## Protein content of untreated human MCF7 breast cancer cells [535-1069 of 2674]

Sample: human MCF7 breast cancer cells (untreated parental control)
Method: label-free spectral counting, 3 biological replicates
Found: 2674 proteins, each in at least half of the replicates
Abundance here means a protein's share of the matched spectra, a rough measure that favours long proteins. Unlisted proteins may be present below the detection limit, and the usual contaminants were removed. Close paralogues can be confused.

Gene	Accession	Abundance (%)	Detected in
DDX17	Q92841	0.045	3/3
HSP90AA2P	Q14568	0.045	3/3
PCNA	P12004	0.045	3/3
NOP58	Q9Y2X3	0.045	3/3
WARS1	P23381	0.044	3/3
KLC1	Q07866	0.044	3/3
RPL30	P62888	0.044	3/3
LCP1	P13796	0.044	3/3
RPL23A	P62750	0.044	3/3
SMC2	O95347	0.044	3/3
KRT7	P08729	0.044	3/3
PDS5A	Q29RF7	0.044	3/3
GNPNAT1	Q96EK6	0.044	3/3
YWHAE	P62258	0.043	3/3
GORASP2	Q9H8Y8	0.043	3/3
APEX1	P27695	0.043	3/3
RBMX	P38159	0.043	3/3
CBX3	Q13185	0.043	3/3
MANF	P55145	0.043	3/3
NANS	Q9NR45	0.043	3/3
NUCKS1	Q9H1E3	0.043	3/3
DCTPP1	Q9H773	0.043	3/3
COPB2	P35606	0.043	3/3
KPNA2	P52292	0.043	3/3
CCAR2	Q8N163	0.042	3/3
PSMC6	P62333	0.042	3/3
PPP3CA	Q08209	0.042	3/3
ZFR	Q96KR1	0.042	3/3
RCC2	Q9P258	0.042	3/3
FXR1	P51114	0.042	3/3
EIF4EBP1	Q13541	0.042	3/3
ZC3H11A	O75152	0.042	3/3
GLUD2	P49448	0.042	3/3
PHIP	Q8WWQ0	0.042	3/3
MYL6	P60660	0.042	3/3
PSMA2	P25787	0.042	3/3
ENO2	P09104	0.042	3/3
NUP153	P49790	0.042	3/3
GFPT1	Q06210	0.041	3/3
UBAP2L	Q14157	0.041	3/3
NCAM2	O15394	0.041	3/3
RABL6	Q3YEC7	0.041	3/3
RPL18A	Q02543	0.041	3/3
PFKL	P17858	0.041	3/3
UFM1	P61960	0.041	3/3
EIF3C	Q99613	0.041	3/3
SRSF2	Q01130	0.041	3/3
SMARCC2	Q8TAQ2	0.041	3/3
NSF	P46459	0.041	3/3
VDAC1	P21796	0.041	3/3
ITPRID2	P28290	0.041	3/3
SPR	P35270	0.041	3/3
ADSS2	P30520	0.041	3/3
RAVER1	Q8IY67	0.041	3/3
RSL1D1	O76021	0.041	3/3
PCK2	Q16822	0.041	3/3
CCDC86	Q9H6F5	0.041	3/3
SNRPA1	P09661	0.04	3/3
PUF60	Q9UHX1	0.04	3/3
LAMP1	P11279	0.04	3/3
PABPC4	Q13310	0.04	3/3
RBM4	Q9BWF3	0.04	3/3
EIF2S1	P05198	0.04	3/3
HSP90AA5P	Q58FG0	0.04	3/3
PSMA7	O14818	0.04	3/3
DECR1	Q16698	0.04	3/3
RPL5	P46777	0.04	3/3
AHCTF1	Q8WYP5	0.04	3/3
UQCRFS1	P47985	0.04	3/3
EIF1	P41567	0.039	3/3
LARP4	Q71RC2	0.039	3/3
CS	O75390	0.039	3/3
EIF4H	Q15056	0.039	3/3
RPRD2	Q5VT52	0.039	3/3
PDXDC1	Q6P996	0.039	3/3
RPSA	P08865	0.039	3/3
ADIRF	Q15847	0.039	3/3
ADH5	P11766	0.039	3/3
AP2M1	Q96CW1	0.039	3/3
DBI	P07108	0.039	3/3
UQCRC2	P22695	0.039	3/3
RPL21	P46778	0.039	3/3
EIF5A	P63241	0.038	3/3
MDC1	Q14676	0.038	3/3
SQOR	Q9Y6N5	0.038	3/3
DBN1	Q16643	0.038	3/3
RACK1	P63244	0.038	3/3
CHD4	Q14839	0.038	3/3
PNPO	Q9NVS9	0.038	3/3
ATP2B1	P20020	0.038	3/3
ESD	P10768	0.038	3/3
SNRNP200	O75643	0.038	3/3
HNRNPUL2	Q1KMD3	0.038	3/3
SEC24C	P53992	0.038	3/3
ST13	P50502	0.037	3/3
PNP	P00491	0.037	3/3
STRBP	Q96SI9	0.037	3/3
SEC13	P55735	0.037	3/3
GARS1	P41250	0.037	3/3
CDH1	P12830	0.037	3/3
S100A11	P31949	0.037	3/3
VAT1	Q99536	0.037	3/3
SDHA	P31040	0.037	3/3
TALDO1	P37837	0.037	3/3
MUC5B	Q9HC84	0.037	3/3
USP10	Q14694	0.037	3/3
MYH11	P35749	0.037	3/3
EWSR1	Q01844	0.037	3/3
LIMA1	Q9UHB6	0.037	3/3
RAB1C	Q92928	0.037	3/3
ESYT1	Q9BSJ8	0.037	3/3
RPL27	P61353	0.036	3/3
DNPEP	Q9ULA0	0.036	3/3
GAPVD1	Q14C86	0.036	3/3
H3C1	P68431	0.036	2/3
H3C15	Q71DI3	0.036	2/3
IDH1	O75874	0.036	3/3
SEPTIN7	Q16181	0.036	3/3
HP1BP3	Q5SSJ5	0.036	3/3
UTP14A	Q9BVJ6	0.036	3/3
AK3	Q9UIJ7	0.036	3/3
ARHGDIA	P52565	0.036	3/3
EIF1B	O60739	0.036	3/3
ATP2A3	Q93084	0.036	3/3
ILF2	Q12905	0.036	3/3
SEC63	Q9UGP8	0.036	3/3
DDB1	Q16531	0.036	3/3
MAGED2	Q9UNF1	0.036	3/3
PSAP	P07602	0.036	3/3
SEPTIN2	Q15019	0.036	3/3
STAU1	O95793	0.036	3/3
ADNP	Q9H2P0	0.036	3/3
VARS1	P26640	0.036	3/3
ANK3	Q12955	0.036	3/3
PSMD11	O00231	0.036	3/3
HMGB3	O15347	0.036	3/3
ATP2A1	O14983	0.036	3/3
LRRC47	Q8N1G4	0.036	3/3
PICALM	Q13492	0.036	3/3
WDR43	Q15061	0.036	3/3
DHX9	Q08211	0.036	3/3
DDX24	Q9GZR7	0.035	3/3
SUCLG1	P53597	0.035	3/3
PSMC4	P43686	0.035	3/3
HSD17B10	Q99714	0.035	3/3
SUPT16H	Q9Y5B9	0.035	3/3
RPL23	P62829	0.035	3/3
RBM25	P49756	0.035	3/3
CBSL	P0DN79	0.035	3/3
RPS28	P62857	0.035	3/3
CCDC124	Q96CT7	0.035	3/3
VDAC2	P45880	0.035	3/3
SORD	Q00796	0.035	3/3
POLR1G	O15446	0.035	3/3
H3-3A	P84243	0.035	2/3
ATP1A2	P50993	0.034	3/3
DCTN2	Q13561	0.034	3/3
DNAJB6	O75190	0.034	3/3
HNRNPD	Q14103	0.034	3/3
EIF4A1	P60842	0.034	3/3
HNRNPA1L2	Q32P51	0.034	3/3
CLIP1	P30622	0.034	3/3
RAB10	P61026	0.034	3/3
SNRPD3	P62318	0.034	3/3
SNX2	O60749	0.034	3/3
HIP1R	O75146	0.034	3/3
L1RE1	Q9UN81	0.034	3/3
PGM2	Q96G03	0.034	3/3
RPS27	P42677	0.034	3/3
DENR	O43583	0.034	3/3
CUX1	Q13948	0.034	3/3
PTGES3	Q15185	0.033	3/3
MAT2A	P31153	0.033	3/3
HSP90AB4P	Q58FF6	0.033	3/3
RPL37A	P61513	0.033	3/3
SNRPD1	P62314	0.033	3/3
ALDH16A1	Q8IZ83	0.033	3/3
SCAF11	Q99590	0.033	3/3
PRMT5	O14744	0.033	3/3
PSME3	P61289	0.033	3/3
CNPY2	Q9Y2B0	0.033	3/3
UGGT1	Q9NYU2	0.033	3/3
BOD1L1	Q8NFC6	0.033	3/3
TTC1	Q99614	0.033	3/3
GFRA1	P56159	0.033	3/3
NUDC	Q9Y266	0.033	3/3
SLK	Q9H2G2	0.033	3/3
AP3D1	O14617	0.033	3/3
DNAJA1	P31689	0.033	3/3
PSMA4	P25789	0.033	3/3
PITRM1	Q5JRX3	0.033	3/3
NUP50	Q9UKX7	0.033	3/3
DIP2B	Q9P265	0.032	3/3
DNM1L	O00429	0.032	3/3
PSMD6	Q15008	0.032	3/3
BZW2	Q9Y6E2	0.032	3/3
USO1	O60763	0.032	3/3
NSUN2	Q08J23	0.032	3/3
MTREX	P42285	0.032	3/3
LASP1	Q14847	0.032	3/3
OLA1	Q9NTK5	0.032	3/3
ARPC5L	Q9BPX5	0.032	3/3
ELAVL1	Q15717	0.032	3/3
MARS1	P56192	0.032	3/3
HIBADH	P31937	0.032	3/3
RBBP7	Q16576	0.032	3/3
ZYX	Q15942	0.032	3/3
SLC25A4	P12235	0.032	3/3
PGM3	O95394	0.032	3/3
HNRNPDL	O14979	0.032	3/3
RAD50	Q92878	0.032	3/3
SMARCA5	O60264	0.032	3/3
PSMC1	P62191	0.032	3/3
DDX54	Q8TDD1	0.032	3/3
FKBP15	Q5T1M5	0.032	3/3
RBM39	Q14498	0.032	3/3
RPS6KB1	P23443	0.032	3/3
FBL	P22087	0.032	3/3
SNU13	P55769	0.032	3/3
DNTTIP2	Q5QJE6	0.031	3/3
LSM14B	Q9BX40	0.031	3/3
NCBP1	Q09161	0.031	3/3
MACF1	Q9UPN3	0.031	2/3
ATRX	P46100	0.031	3/3
DDX19A	Q9NUU7	0.031	3/3
DNAJC1	Q96KC8	0.031	3/3
ZNF185	O15231	0.031	3/3
SRSF7	Q16629	0.031	3/3
UBE2L3	P68036	0.031	3/3
RBM14	Q96PK6	0.031	3/3
IRF2BP2	Q7Z5L9	0.031	3/3
ATP5MG	O75964	0.031	3/3
FLOT1	O75955	0.031	3/3
MARCKS	P29966	0.031	3/3
MRPL50	Q8N5N7	0.031	3/3
APRT	P07741	0.031	3/3
SRRT	Q9BXP5	0.031	3/3
PRPF8	Q6P2Q9	0.031	3/3
SMARCE1	Q969G3	0.031	3/3
ACTR2	P61160	0.031	3/3
TOR1AIP1	Q5JTV8	0.031	3/3
KHDRBS1	Q07666	0.031	3/3
GRIPAP1	Q4V328	0.031	3/3
SEC24D	O94855	0.03	3/3
ANXA3	P12429	0.03	3/3
HSPB8	Q9UJY1	0.03	3/3
BCAP31	P51572	0.03	3/3
SLC1A5	Q15758	0.03	3/3
UBQLN1	Q9UMX0	0.03	3/3
CAPZA2	P47755	0.03	3/3
H2AC1	Q96QV6	0.03	3/3
ATAD2	Q6PL18	0.03	3/3
DIAPH1	O60610	0.03	3/3
COMMD9	Q9P000	0.03	3/3
ANXA7	P20073	0.03	3/3
PCBP3	P57721	0.03	3/3
RBMXL1	Q96E39	0.03	3/3
ANP32B	Q92688	0.03	3/3
VAPA	Q9P0L0	0.03	3/3
SLC12A2	P55011	0.03	3/3
RAB8A	P61006	0.03	3/3
ALDH18A1	P54886	0.03	3/3
UBQLN4	Q9NRR5	0.03	3/3
TRAM1	Q15629	0.03	3/3
BOLA2	Q9H3K6	0.03	3/3
RBM10	P98175	0.03	3/3
ALDH7A1	P49419	0.03	3/3
NPEPPS	P55786	0.03	3/3
RPL13A	P40429	0.03	3/3
SNX1	Q13596	0.03	3/3
ANKRD17	O75179	0.03	3/3
NHP2	Q9NX24	0.03	3/3
RPL22	P35268	0.03	3/3
RANGAP1	P46060	0.029	3/3
DDX1	Q92499	0.029	3/3
HSPA4L	O95757	0.029	3/3
ENSA	O43768	0.029	3/3
CDC42	P60953	0.029	3/3
ZC3HAV1	Q7Z2W4	0.029	3/3
CDK11B	P21127	0.029	3/3
EIF4E	P06730	0.029	3/3
NACA	Q13765	0.029	3/3
WAPL	Q7Z5K2	0.029	3/3
NUP210	Q8TEM1	0.029	3/3
LTA4H	P09960	0.029	3/3
USP15	Q9Y4E8	0.029	3/3
ITGB1	P05556	0.029	3/3
NAT10	Q9H0A0	0.029	3/3
TOMM40	O96008	0.029	3/3
STUB1	Q9UNE7	0.029	3/3
EPCAM	P16422	0.029	3/3
IARS2	Q9NSE4	0.029	3/3
ACAA1	P09110	0.029	3/3
SMC3	Q9UQE7	0.029	3/3
RBM4B	Q9BQ04	0.029	3/3
RAB5C	P51148	0.029	3/3
MYO6	Q9UM54	0.029	3/3
IPO5	O00410	0.029	3/3
ACAT2	Q9BWD1	0.029	3/3
USP5	P45974	0.029	3/3
DLAT	P10515	0.029	3/3
NIFK	Q9BYG3	0.029	3/3
DNAJC8	O75937	0.029	3/3
RBM17	Q96I25	0.029	3/3
TBCA	O75347	0.029	3/3
ERP29	P30040	0.029	3/3
MIA3	Q5JRA6	0.029	3/3
HNRNPF	P52597	0.029	3/3
ARID4B	Q4LE39	0.028	3/3
PAXX	Q9BUH6	0.028	3/3
OXR1	Q8N573	0.028	3/3
GALK1	P51570	0.028	3/3
H2BC20P	Q6DN03	0.028	3/3
H2BC19P	Q6DRA6	0.028	3/3
CSE1L	P55060	0.028	3/3
RPL9	P32969	0.028	3/3
DDI2	Q5TDH0	0.028	3/3
RPLP1	P05386	0.028	3/3
CTNNA2	P26232	0.028	3/3
S100A10	P60903	0.028	3/3
H3-4	Q16695	0.028	2/3
TCEA1	P23193	0.028	3/3
PRPF40A	O75400	0.028	3/3
PPP1R14B	Q96C90	0.028	3/3
TAF15	Q92804	0.028	3/3
RRP12	Q5JTH9	0.028	3/3
NUP62	P37198	0.028	3/3
ARL8B	Q9NVJ2	0.028	3/3
DYNC1LI1	Q9Y6G9	0.028	3/3
HMGB2	P26583	0.028	3/3
DBNL	Q9UJU6	0.028	3/3
DYNC1I2	Q13409	0.028	3/3
NIBAN2	Q96TA1	0.028	3/3
TPD52L1	Q16890	0.028	3/3
CACYBP	Q9HB71	0.028	3/3
SFXN1	Q9H9B4	0.027	3/3
SLC25A10	Q9UBX3	0.027	3/3
GPS1	Q13098	0.027	3/3
TRPS1	Q9UHF7	0.027	3/3
ERLIN2	O94905	0.027	3/3
EML4	Q9HC35	0.027	3/3
ECH1	Q13011	0.027	3/3
DNAJA3	Q96EY1	0.027	3/3
CORO1C	Q9ULV4	0.027	3/3
THUMPD3	Q9BV44	0.027	3/3
RPS14	P62263	0.027	3/3
RPS16	P62249	0.027	3/3
BANF1	O75531	0.027	3/3
CORO1B	Q9BR76	0.027	3/3
MTHFD2	P13995	0.027	3/3
RALY	Q9UKM9	0.027	3/3
CBX5	P45973	0.027	3/3
PSMA5	P28066	0.027	3/3
NDUFV2	P19404	0.027	3/3
CARS1	P49589	0.027	3/3
ATAD3B	Q5T9A4	0.027	3/3
ATAD3A	Q9NVI7	0.027	3/3
ZNF217	O75362	0.027	3/3
ARL3	P36405	0.027	3/3
EIF3I	Q13347	0.027	3/3
SRP54	P61011	0.027	3/3
SCRIB	Q14160	0.027	3/3
UBE2N	P61088	0.026	3/3
CHMP5	Q9NZZ3	0.026	3/3
SRSF11	Q05519	0.026	3/3
CLTCL1	P53675	0.026	3/3
CSTF2	P33240	0.026	3/3
ANKHD1	Q8IWZ3	0.026	3/3
RTN4	Q9NQC3	0.026	3/3
SFN	P31947	0.026	3/3
UBA2	Q9UBT2	0.026	3/3
U2SURP	O15042	0.026	3/3
FIP1L1	Q6UN15	0.026	3/3
WDR1	O75083	0.026	3/3
S100A16	Q96FQ6	0.026	3/3
CUL3	Q13618	0.026	3/3
CPOX	P36551	0.026	3/3
PTRH2	Q9Y3E5	0.026	3/3
ZNF512B	Q96KM6	0.026	3/3
ARHGAP1	Q07960	0.026	3/3
CNOT3	O75175	0.026	3/3
SART3	Q15020	0.026	3/3
LRRFIP2	Q9Y608	0.026	3/3
ACAT1	P24752	0.026	3/3
DDX19B	Q9UMR2	0.026	3/3
GDI1	P31150	0.026	3/3
GLO1	Q04760	0.026	3/3
ZCCHC8	Q6NZY4	0.026	3/3
TPP2	P29144	0.026	3/3
CAD	P27708	0.026	3/3
STARD10	Q9Y365	0.025	3/3
DDX6	P26196	0.025	3/3
RPS21	P63220	0.025	3/3
UBR5	O95071	0.025	3/3
HBS1L	Q9Y450	0.025	3/3
EIF3J	O75822	0.025	3/3
HNRNPH1	P31943	0.025	3/3
ACOX1	Q15067	0.025	3/3
MSH6	P52701	0.025	3/3
CHMP4B	Q9H444	0.025	3/3
UBTF	P17480	0.025	3/3
TIMM44	O43615	0.025	3/3
NCOR2	Q9Y618	0.025	3/3
RNPEP	Q9H4A4	0.025	3/3
RAB2A	P61019	0.025	3/3
TOP2A	P11388	0.025	3/3
RPL31	P62899	0.025	3/3
PYM1	Q9BRP8	0.025	3/3
HMGN1	P05114	0.025	3/3
CUL4B	Q13620	0.025	3/3
DMAP1	Q9NPF5	0.025	3/3
NUFIP2	Q7Z417	0.025	3/3
ITGB4	P16144	0.025	3/3
SMARCC1	Q92922	0.025	3/3
OCIAD1	Q9NX40	0.025	3/3
PSMC3	P17980	0.025	3/3
MTA1	Q13330	0.025	3/3
CERS2	Q96G23	0.025	3/3
SLC25A1	P53007	0.025	3/3
C1QBP	Q07021	0.025	3/3
RPL32	P62910	0.025	3/3
COPS4	Q9BT78	0.025	3/3
SPCS2	Q15005	0.025	3/3
HSP90AA4P	Q58FG1	0.025	3/3
IRF2BPL	Q9H1B7	0.025	3/3
NIT2	Q9NQR4	0.024	2/3
PSMB5	P28074	0.024	3/3
CA2	P00918	0.024	3/3
GOLGA5	Q8TBA6	0.024	3/3
RACGAP1	Q9H0H5	0.024	3/3
DDX27	Q96GQ7	0.024	3/3
PCMT1	P22061	0.024	3/3
CPSF7	Q8N684	0.024	3/3
NAA10	P41227	0.024	3/3
RRM1	P23921	0.024	3/3
ITGAV	P06756	0.024	3/3
ENAH	Q8N8S7	0.024	3/3
ACO1	P21399	0.024	3/3
USP8	P40818	0.024	3/3
CRABP2	P29373	0.024	3/3
STX12	Q86Y82	0.024	3/3
U2AF2	P26368	0.024	3/3
JPT2	Q9H910	0.024	3/3
LRBA	P50851	0.024	3/3
GSTO1	P78417	0.024	3/3
TOMM34	Q15785	0.024	3/3
MBD2	Q9UBB5	0.024	3/3
AIMP2	Q13155	0.024	3/3
IDE	P14735	0.024	3/3
ITPA	Q9BY32	0.024	3/3
DIDO1	Q9BTC0	0.024	3/3
MTCH2	Q9Y6C9	0.024	3/3
SCAMP1	O15126	0.024	3/3
PFN2	P35080	0.024	3/3
COX5A	P20674	0.023	2/3
PSMC5	P62195	0.023	3/3
TSN	Q15631	0.023	3/3
PMM2	O15305	0.023	3/3
BZW1	Q7L1Q6	0.023	3/3
UBE2O	Q9C0C9	0.023	3/3
CBR1	P16152	0.023	3/3
DHX38	Q92620	0.023	3/3
EIF4A3	P38919	0.023	3/3
CRIP2	P52943	0.023	3/3
DEK	P35659	0.023	3/3
CHMP2A	O43633	0.023	3/3
RPL11	P62913	0.023	3/3
NPLOC4	Q8TAT6	0.023	3/3
SNRNP70	P08621	0.023	3/3
PSMD9	O00233	0.023	3/3
SUMO2	P61956	0.023	3/3
SLC25A24	Q6NUK1	0.023	3/3
UBA6	A0AVT1	0.023	3/3
NAP1L4	Q99733	0.023	3/3
NENF	Q9UMX5	0.023	3/3
GSPT1	P15170	0.023	3/3
BABAM1	Q9NWV8	0.023	3/3
RER1	O15258	0.023	3/3
STK26	Q9P289	0.023	3/3
ACOT7	O00154	0.023	3/3
PPP3R1	P63098	0.023	3/3
LIG1	P18858	0.023	3/3
KPNA3	O00505	0.023	3/3
SPTLC2	O15270	0.023	3/3
SRSF5	Q13243	0.023	3/3
SCAMP3	O14828	0.023	3/3
SUMO1	P63165	0.023	3/3
CFDP1	Q9UEE9	0.023	3/3
NOMO3	P69849	0.022	3/3
HNRNPAB	Q99729	0.022	3/3
DLG1	Q12959	0.022	3/3
ALDH5A1	P51649	0.022	3/3
UBE2V1	Q13404	0.022	3/3
DUT	P33316	0.022	3/3
XRN2	Q9H0D6	0.022	3/3
YLPM1	P49750	0.022	3/3
RPS27L	Q71UM5	0.022	3/3
GLUL	P15104	0.022	3/3
MORF4L2	Q15014	0.022	3/3
HNRNPA0	Q13151	0.022	3/3
GNB2	P62879	0.022	3/3
ALDH6A1	Q02252	0.022	3/3
ASS1	P00966	0.022	3/3
JUP	P14923	0.022	3/3
ALDH9A1	P49189	0.022	3/3
VPS35	Q96QK1	0.022	3/3
GLRX3	O76003	0.022	3/3
NAP1L1	P55209	0.022	3/3
IARS1	P41252	0.022	3/3
CUL4A	Q13619	0.022	3/3
SCFD1	Q8WVM8	0.022	3/3
PRRC1	Q96M27	0.022	3/3
SCAF1	Q9H7N4	0.022	3/3
NUP214	P35658	0.022	3/3
DDX39B	Q13838	0.022	3/3
TIAL1	Q01085	0.022	3/3
IWS1	Q96ST2	0.022	3/3
CHMP4A	Q9BY43	0.022	3/3
ATXN2L	Q8WWM7	0.022	3/3
SMARCA4	P51532	0.022	3/3
CSTF2T	Q9H0L4	0.022	3/3
PCNP	Q8WW12	0.022	3/3
LIN7C	Q9NUP9	0.022	3/3
ZC3H15	Q8WU90	0.022	3/3
PSMD13	Q9UNM6	0.022	3/3
CDC73	Q6P1J9	0.022	3/3
PPP1R10	Q96QC0	0.022	3/3
ARFGAP2	Q8N6H7	0.022	3/3
INPP4B	O15327	0.022	3/3
PDCD6	O75340	0.022	3/3
UFL1	O94874	0.022	3/3
MESD	Q14696	0.021	3/3
ALKBH5	Q6P6C2	0.021	3/3
ZC3H14	Q6PJT7	0.021	3/3
RBBP4	Q09028	0.021	3/3